Title: RTN4IP1, NAD(P)H oxidoreductase RTN4IP1, mitochondrial in Bos taurus [Q0VC50]

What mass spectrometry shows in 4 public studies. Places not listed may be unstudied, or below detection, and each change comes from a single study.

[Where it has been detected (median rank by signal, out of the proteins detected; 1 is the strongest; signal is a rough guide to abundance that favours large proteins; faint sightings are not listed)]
  arcuate nucleus | #2000 of 4300 (1 study)
  kidney | #2300 of 5200 (1 study)
  myoblasts | #2600 of 4800 (1 study)

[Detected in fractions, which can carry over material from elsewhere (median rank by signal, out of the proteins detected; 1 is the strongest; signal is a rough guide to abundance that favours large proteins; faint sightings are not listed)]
  heart, mitochondria | #640 of 3500 (1 study)

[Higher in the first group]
  conventional differentiation medium vs undifferentiated myoblasts in myoblast medium [primary bovine myoblast lines derived from skeletal muscle and expanded in culture]: 1.5-fold (n=2)